Title: Saccharomyces cerevisiae Origin recognition complex subunit 5 (ORC5)

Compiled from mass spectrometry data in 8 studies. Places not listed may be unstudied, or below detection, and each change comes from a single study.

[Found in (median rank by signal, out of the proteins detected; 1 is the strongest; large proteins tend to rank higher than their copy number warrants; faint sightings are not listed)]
  cultured cells [no. 2500 of 3900 (5 studies, 2000 to 3600)]

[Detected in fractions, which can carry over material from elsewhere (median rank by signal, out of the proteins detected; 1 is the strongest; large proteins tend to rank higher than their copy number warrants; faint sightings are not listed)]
  cultured cells, chromatin [no. 880 of 4600 (1 study)]

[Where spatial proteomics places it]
  nucleus [yeast cells]

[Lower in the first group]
  nitrogen limitation (C/N 50) vs carbon limitation — Saccharomyces cerevisiae chemostat cultures at dilution rate 0.2 per hour — 1.3× (n=2)
  Zeocin vs untreated, in wild-type cells — chromatin fraction of alpha-factor G1-arrested Saccharomyces cerevisiae cells — 1.5× (n=3)